Bos taurus PPP2R5E (Serine/threonine-protein phosphatase 2A 56 kDa regulatory subunit epsilon isoform) [A4FV68]

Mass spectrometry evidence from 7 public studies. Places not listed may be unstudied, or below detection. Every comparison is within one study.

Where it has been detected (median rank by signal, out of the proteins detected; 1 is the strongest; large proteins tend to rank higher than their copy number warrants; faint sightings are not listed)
- submandibular gland | #1100 of 3100 (1 study)
- arcuate nucleus | #1900 of 4300 (1 study)
- myoblasts | #2100 of 4800 (1 study)
- sperm | #1500 of 2500 (1 study)
- granulosa cells | #2100 of 4100 (1 study)
- kidney | #2700 of 5200 (1 study)
- anterior pituitary | #2600 of 3800 (1 study)